Title: Cell-derived extracellular matrix from non-irradiated human J82 bladder cancer cells [1-142 of 427]

J82 is a human muscle-invasive bladder cancer cell line. After a week in culture the cells were lysed away with ammonium hydroxide and Triton X-100. The insoluble matrix left on the plate was collected and profiled by mass spectrometry. These mock-irradiated cultures are the untreated reference for a fractionated radiation experiment.

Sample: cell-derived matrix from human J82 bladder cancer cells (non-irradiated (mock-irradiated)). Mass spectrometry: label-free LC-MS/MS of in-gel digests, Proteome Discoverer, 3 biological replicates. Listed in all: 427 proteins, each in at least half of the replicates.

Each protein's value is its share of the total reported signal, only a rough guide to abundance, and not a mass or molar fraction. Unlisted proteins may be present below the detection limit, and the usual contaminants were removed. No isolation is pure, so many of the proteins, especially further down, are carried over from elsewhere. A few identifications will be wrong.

1. CCN1 (CCN family member 1) [O00622]	20%, usual location: secreted
2. HNRNPC (Heterogeneous nuclear ribonucleoproteins C1/C2) [P07910]	8.1%, usual location: nucleus
3. ACTB (Actin, cytoplasmic 1) [P60709]	5.4%, usual location: cytoplasm and cytoskeleton
4. VIM (Vimentin) [P08670]	5%, usual location: cytoplasm and cytoskeleton
5. MYH9 (Myosin-9) [P35579]	3.9%, usual location: cytoplasm and cytoskeleton
6. RPS4X (Small ribosomal subunit protein eS4, X isoform) [P62701]	2.9%, usual location: cytoplasm and nucleus
7. RPS3A (Small ribosomal subunit protein eS1) [P61247]	2.2%, usual location: cytoplasm and nucleus
8. RPS11 (Small ribosomal subunit protein uS17) [P62280]	2%, usual location: cytoplasm and nucleus
9. SULF1 (Extracellular sulfatase Sulf-1) [Q8IWU6]	1.8%, usual location: endoplasmic reticulum and Golgi
10. RPS25 (Small ribosomal subunit protein eS25) [P62851]	1.7%, usual location: cytoplasm
11. RPS19 (Small ribosomal subunit protein eS19) [P39019]	1.6%, usual location: cytoplasm and nucleus
12. RPL31 (Large ribosomal subunit protein eL31) [P62899]	1.5%, usual location: cytoplasm
13. THBS1 (Thrombospondin-1) [P07996]	1.4%, usual location: secreted and cell surface
14. PARP4 (Protein mono-ADP-ribosyltransferase PARP4) [Q9UKK3]	1.3%, usual location: cytoplasm and nucleus
15. RPS13 (Small ribosomal subunit protein uS15) [P62277]	1.3%, usual location: cytoplasm and nucleus
16. EMILIN2 (EMILIN-2) [Q9BXX0]	1.2%, usual location: secreted and extracellular space
17. PLEC (Plectin) [Q15149]	1.2%, usual location: cytoplasm and cytoskeleton
18. RPS18 (Small ribosomal subunit protein uS13) [P62269]	1.1%, usual location: cytoplasm
19. RPS3 (Small ribosomal subunit protein uS3) [P23396]	1%, usual location: cytoplasm and nucleus
20. ADAMTSL4 (ADAMTS-like protein 4) [Q6UY14]	1%, usual location: secreted and extracellular space
21. SERPINE1 (Plasminogen activator inhibitor 1) [P05121]	1%, usual location: secreted
22. SLC25A5 (ADP/ATP translocase 2) [P05141]	0.89%, usual location: mitochondrion and membrane
23. KRT8 (Keratin, type II cytoskeletal 8) [P05787]	0.83%, usual location: cytoplasm and nucleus
24. RPS14 (Small ribosomal subunit protein uS11) [P62263]	0.8%, usual location: cytoplasm and nucleus
25. TUBB4B (Tubulin beta-4B chain) [P68371]	0.79%, usual location: cytoplasm and cytoskeleton
26. MDK (Midkine) [P21741]	0.79%, usual location: secreted
27. HTRA1 (Serine protease HTRA1) [Q92743]	0.79%, usual location: cell membrane and secreted
28. KRT18 (Keratin, type I cytoskeletal 18) [P05783]	0.77%, usual location: nucleus and cytoplasm
29. RPL17 (Large ribosomal subunit protein uL22) [P18621]	0.72%, usual location: cytoplasm
30. RPS16 (Small ribosomal subunit protein uS9) [P62249]	0.72%, usual location: cytoplasm and nucleus
31. EEF1A1 (Elongation factor 1-alpha 1) [P68104]	0.7%, usual location: cytoplasm and nucleus
32. RPS23 (Small ribosomal subunit protein uS12) [P62266]	0.61%, usual location: cytoplasm and cytosol
33. CD109 (CD109 antigen) [Q6YHK3]	0.59%, usual location: cell membrane
34. ILK (Scaffold protein ILK) [Q13418]	0.59%, usual location: cell junction and focal adhesion
35. RPL27 (Large ribosomal subunit protein eL27) [P61353]	0.56%, usual location: cytoplasm and cytosol
36. RPS15 (Small ribosomal subunit protein uS19) [P62841]	0.56%, usual location: cytoplasm
37. GSN (Gelsolin) [P06396]	0.56%, usual location: cytoplasm and cytoskeleton
38. CCDC80 (Coiled-coil domain-containing protein 80) [Q76M96]	0.53%, usual location: secreted and extracellular space
39. RPL10 (Large ribosomal subunit protein uL16) [P27635]	0.52%, usual location: cytoplasm
40. CFL1 (Cofilin-1) [P23528]	0.5%, usual location: nucleus and cytoplasm
41. ADAMTS1 (A disintegrin and metalloproteinase with thrombospondin motifs 1) [Q9UHI8]	0.5%, usual location: secreted and extracellular space
42. TUBB (Tubulin beta chain) [P07437]	0.49%, usual location: cytoplasm and cytoskeleton
43. RPL11 (Large ribosomal subunit protein uL5) [P62913]	0.46%, usual location: nucleus and nucleolus
44. RPL23 (Large ribosomal subunit protein uL14) [P62829]	0.45%, usual location: cytoplasm
45. RPS26 (Small ribosomal subunit protein eS26) [P62854]	0.43%, usual location: cytoplasm and cytosol
46. RAN (GTP-binding nuclear protein Ran) [P62826]	0.41%, usual location: nucleus and cytoplasm
47. IGFBP5 (Insulin-like growth factor-binding protein 5) [P24593]	0.39%, usual location: secreted and cytoplasm
48. KRT7 (Keratin, type II cytoskeletal 7) [P08729]	0.37%, usual location: cytoplasm
49. RPS7 (Small ribosomal subunit protein eS7) [P62081]	0.37%, usual location: cytoplasm and cytoskeleton
50. ITGAV (Integrin alpha-V) [P06756]	0.36%, usual location: cell membrane and cell junction
51. RPS5 (Small ribosomal subunit protein uS7) [P46782]	0.35%, usual location: cytoplasm and nucleus
52. AHCY (Adenosylhomocysteinase) [P23526]	0.34%, usual location: cytoplasm and melanosome
53. MATN2 (Matrilin-2) [O00339]	0.32%, usual location: secreted
54. SEMA3C (Semaphorin-3C) [Q99985]	0.3%, usual location: secreted
55. PRSS23 (Serine protease 23) [O95084]	0.3%, usual location: secreted
56. RPS27A (Ubiquitin-ribosomal protein eS31 fusion protein) [P62979]	0.29%, usual location: cytoplasm and nucleus
57. WNT5A (Protein Wnt-5a) [P41221]	0.28%, usual location: secreted and extracellular space
58. ADM (Pro-adrenomedullin) [P35318]	0.26%, usual location: secreted
59. MYL6 (Myosin light polypeptide 6) [P60660]	0.24%
60. IFITM1 (Interferon-induced transmembrane protein 1) [P13164]	0.24%, usual location: cell membrane and lysosome
61. GDF15 (Growth/differentiation factor 15) [Q99988]	0.24%, usual location: secreted
62. CORO1C (Coronin-1C) [Q9ULV4]	0.23%, usual location: cell membrane and cell projection
63. SLC25A6 (ADP/ATP translocase 3) [P12236]	0.23%, usual location: mitochondrion and membrane
64. RPS15A (Small ribosomal subunit protein uS8) [P62244]	0.22%, usual location: cytoplasm and nucleus
65. TGFBI (Transforming growth factor-beta-induced protein ig-h3) [Q15582]	0.2%, usual location: secreted and extracellular space
66. ATAD3A (ATPase family AAA domain-containing protein 3A) [Q9NVI7]	0.2%, usual location: mitochondrion
67. H1-2 (Histone H1.2) [P16403]	0.2%, usual location: nucleus and chromosome
68. PKM (Pyruvate kinase PKM) [P14618]	0.19%, usual location: cytoplasm and nucleus
69. MYH10 (Myosin-10) [P35580]	0.19%, usual location: cell projection and lamellipodium
70. GAPDH (Glyceraldehyde-3-phosphate dehydrogenase) [P04406]	0.18%, usual location: cytoplasm and cytosol
71. DKK1 (Dickkopf-related protein 1) [O94907]	0.18%, usual location: secreted
72. TUBA1C (Tubulin alpha-1C chain) [Q9BQE3]	0.18%, usual location: cytoplasm and cytoskeleton
73. ATP1A1 (Sodium/potassium-transporting ATPase subunit alpha-1) [P05023]	0.17%, usual location: cell membrane and basolateral cell membrane
74. CRISPLD2 (Cysteine-rich secretory protein LCCL domain-containing 2) [Q9H0B8]	0.17%, usual location: secreted
75. TIMP3 (Metalloproteinase inhibitor 3) [P35625]	0.16%, usual location: secreted and extracellular space
76. EPRS1 (Bifunctional glutamate/proline--tRNA ligase) [P07814]	0.16%, usual location: cytoplasm and cytosol
77. SEMA3B (Semaphorin-3B) [Q13214]	0.15%, usual location: secreted and endoplasmic reticulum
78. RPS17 (Small ribosomal subunit protein eS17) [P08708]	0.14%, usual location: cytoplasm and nucleus
79. TRIOBP (TRIO and F-actin-binding protein) [Q9H2D6]	0.14%, usual location: nucleus and cytoplasm
80. RPS10 (Small ribosomal subunit protein eS10) [P46783]	0.14%, usual location: cytoplasm and nucleus
81. CCN2 (CCN family member 2) [P29279]	0.14%, usual location: secreted and extracellular space
82. HHIP (Hedgehog-interacting protein) [Q96QV1]	0.14%, usual location: cell membrane and secreted
83. POSTN (Periostin) [Q15063]	0.13%, usual location: Golgi and secreted
84. RAB8A (Ras-related protein Rab-8A) [P61006]	0.12%, usual location: cell membrane and Golgi
85. LAMA5 (Laminin subunit alpha-5) [O15230]	0.12%, usual location: secreted and extracellular space
86. HLA-A (HLA class I histocompatibility antigen, A alpha chain) [P04439]	0.12%, usual location: cell membrane and endoplasmic reticulum
87. SQSTM1 (Sequestosome-1) [Q13501]	0.12%, usual location: cytoplasmic vesicle and autophagosome
88. H1-4 (Histone H1.4) [P10412]	0.12%, usual location: nucleus and chromosome
89. H2BC18 (Histone H2B type 2-F) [Q5QNW6]	0.11%, usual location: nucleus and chromosome
90. RPL30 (Large ribosomal subunit protein eL30) [P62888]	0.11%, detected in 2 of 3, usual location: cytoplasm
91. RPL38 (Large ribosomal subunit protein eL38) [P63173]	0.1%, usual location: cytoplasm
92. RPL9 (Large ribosomal subunit protein uL6) [P32969]	0.1%, usual location: cytoplasm
93. PTX3 (Pentraxin-related protein PTX3) [P26022]	0.1%, usual location: secreted
94. C4A (Complement C4-A) [P0C0L4]	0.099%, usual location: secreted and synapse
95. RPL24 (Large ribosomal subunit protein eL24) [P83731]	0.096%, usual location: cytoplasm
96. SPTAN1 (Spectrin alpha chain, non-erythrocytic 1) [Q13813]	0.095%, usual location: cytoplasm and cytoskeleton
97. NQO1 (NAD(P)H dehydrogenase [quinone] 1) [P15559]	0.095%, usual location: cytoplasm and cytosol
98. TNC (Tenascin) [P24821]	0.093%, usual location: secreted and extracellular space
99. FAU (Ubiquitin-like FUBI-ribosomal protein eS30 fusion protein) [P62861]	0.091%, usual location: cytoplasm and nucleus
100. FLNA (Filamin-A) [P21333]	0.089%, usual location: cytoplasm and cell cortex
101. PRNP (Major prion protein) [P04156]	0.089%, usual location: cell membrane and Golgi
102. FBN1 (Fibrillin-1) [P35555]	0.088%, usual location: secreted and extracellular space
103. RPS2 (Small ribosomal subunit protein uS5) [P15880]	0.088%, usual location: cytoplasm and nucleus
104. IGFBP3 (Insulin-like growth factor-binding protein 3) [P17936]	0.084%, usual location: secreted and nucleus
105. APOE (Apolipoprotein E) [P02649]	0.083%, usual location: secreted and extracellular space
106. TFPI (Tissue factor pathway inhibitor) [P10646]	0.083%, usual location: secreted and microsome membrane
107. G6PD (Glucose-6-phosphate 1-dehydrogenase) [P11413]	0.083%, usual location: cytoplasm and cytosol
108. MARS1 (Methionine--tRNA ligase, cytoplasmic) [P56192]	0.082%, usual location: cytoplasm and cytosol
109. HSPA8 (Heat shock cognate 71 kDa protein) [P11142]	0.082%, usual location: cytoplasm and melanosome
110. RPL18A (Large ribosomal subunit protein eL20) [Q02543]	0.08%, usual location: cytoplasm
111. MYO1C (Unconventional myosin-Ic) [O00159]	0.079%, usual location: cytoplasm and nucleus
112. RPL29 (Large ribosomal subunit protein eL29) [P47914]	0.079%, usual location: cytoplasm
113. VDAC1 (Non-selective voltage-gated ion channel VDAC1) [P21796]	0.078%, usual location: mitochondrion and cell membrane
114. EIF2S3 (Eukaryotic translation initiation factor 2 subunit 3) [P41091]	0.078%, usual location: cytoplasm and cytosol
115. SEMA3E (Semaphorin-3E) [O15041]	0.077%, usual location: secreted
116. CD55 (Complement decay-accelerating factor) [P08174]	0.074%, usual location: cell membrane and secreted
117. LBR (Delta(14)-sterol reductase LBR) [Q14739]	0.072%, usual location: nucleus and endoplasmic reticulum
118. WNT5B (Protein Wnt-5b) [Q9H1J7]	0.07%, usual location: secreted and extracellular space
119. RPL26 (Large ribosomal subunit protein uL24) [P61254]	0.069%, usual location: cytoplasm
120. H3-3A (Histone H3.3) [P84243]	0.068%, usual location: nucleus and chromosome
121. RPL7A (Large ribosomal subunit protein eL8) [P62424]	0.068%, usual location: cytoplasm
122. HSP90AA1 (Heat shock protein HSP 90-alpha) [P07900]	0.067%, usual location: nucleus and cytoplasm
123. RPL22 (Large ribosomal subunit protein eL22) [P35268]	0.066%, usual location: cytoplasm
124. MBOAT7 (Membrane-bound acylglycerophosphatidylinositol O-acyltransferase MBOAT7) [Q96N66]	0.066%, usual location: endoplasmic reticulum
125. HSPG2 (Basement membrane-specific heparan sulfate proteoglycan core protein) [P98160]	0.066%, usual location: secreted and extracellular space
126. HSPA1B (Heat shock 70 kDa protein 1B) [P0DMV9]	0.066%, usual location: cytoplasm and cytoskeleton
127. LTBP1 (Latent-transforming growth factor beta-binding protein 1) [Q14766]	0.066%, usual location: secreted and extracellular space
128. HLA-B (HLA class I histocompatibility antigen, B alpha chain) [P01889]	0.065%, usual location: cell membrane and endoplasmic reticulum
129. PPIA (Peptidyl-prolyl cis-trans isomerase A) [P62937]	0.063%, usual location: cytoplasm and secreted
130. AHNAK (Neuroblast differentiation-associated protein AHNAK) [Q09666]	0.063%, usual location: nucleus
131. LAMC1 (Laminin subunit gamma-1) [P11047]	0.062%, usual location: secreted and extracellular space
132. ATP5F1A (ATP synthase F(1) complex subunit alpha, mitochondrial) [P25705]	0.061%, usual location: mitochondrion and cell membrane
133. ADAMTS5 (A disintegrin and metalloproteinase with thrombospondin motifs 5) [Q9UNA0]	0.061%, usual location: secreted and extracellular space
134. ANXA2 (Annexin A2) [P07355]	0.059%, usual location: secreted and extracellular space
135. C19orf53 (Leydig cell tumor 10 kDa protein homolog) [Q9UNZ5]	0.059%
136. ISG15 (Ubiquitin-like protein ISG15) [P05161]	0.057%, usual location: cytoplasm and secreted
137. ARPC1B (Actin-related protein 2/3 complex subunit 1B) [O15143]	0.056%, usual location: cytoplasm and cytoskeleton
138. NOL7 (U3 small nucleolar RNA-associated protein NOL7) [Q9UMY1]	0.055%, usual location: nucleus and nucleolus
139. H4C1 (Histone H4) [P62805]	0.054%, usual location: nucleus and chromosome
140. HSP90AB1 (Heat shock protein HSP 90-beta) [P08238]	0.054%, detected in 2 of 3, usual location: cytoplasm and melanosome
141. RPL14 (Large ribosomal subunit protein eL14) [P50914]	0.054%, usual location: cytoplasm
142. LGALS8 (Galectin-8) [O00214]	0.054%, usual location: cytoplasmic vesicle and cytoplasm

The matricellular protein CCN1 ranks far above everything else. Other matrix-associated proteins near the top include SULF1, thrombospondin-1, EMILIN-2, ADAMTSL4 and PAI-1. Actin, vimentin, myosin-9, HNRNPC and ribosomal proteins are also abundant, a reminder that cell-derived matrix preparations retain intracellular residue.